Malignant T-cell-amplified sequence 1 (mcts1), Danio rerio

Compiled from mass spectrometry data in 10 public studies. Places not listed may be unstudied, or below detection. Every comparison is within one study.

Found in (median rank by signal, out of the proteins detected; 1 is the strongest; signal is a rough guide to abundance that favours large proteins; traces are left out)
- retina  #420 of 1300 (1 study)
- embryo  #1000 of 5700 (2 studies, 680 to 1400)
- PAC2 cells  #1400 of 6400 (1 study)
- sperm  #1600 of 4700 (1 study)
- larval trunk  #2000 of 5700 (1 study)
- liver  #1900 of 5200 (1 study)
- eye  #1700 of 2700 (1 study)
- larva  #2600 of 6000 (1 study)
- ventricle  #2500 of 5000 (1 study)
- atrium  #2700 of 5300 (1 study)